**OPG170 (Protein OPG170), Vaccinia virus [P24766]**

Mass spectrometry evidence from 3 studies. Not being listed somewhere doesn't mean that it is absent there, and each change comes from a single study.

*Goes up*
* vaccinia virus 4 h vs 18 h mock, in human HFFF-TERT fibroblasts: 7.8× (n=3)
* vaccinia virus 6 h vs 18 h mock, in human HFFF-TERT fibroblasts: 8.3× (n=3)
* vaccinia virus 8 h vs 18 h mock, in human HFFF-TERT fibroblasts: 7.5× (n=3)
* vaccinia virus 12 h vs 18 h mock, in human HFFF-TERT fibroblasts: 6.4× (n=3); this study has 2 more such comparisons
* vaccinia virus infection (18 h) vs mock, in human HFFF-TERT fibroblasts, cell-surface glycoprotein enrichment: 30× (n=2)
* vvDD-IL15 vaccinia virus infection vs mock, in human PANC-1 pancreatic carcinoma cells: 5.4× (n=4)
* vvDD-IL2 vaccinia virus infection vs mock, in human PANC-1 pancreatic carcinoma cells: 5× (n=4)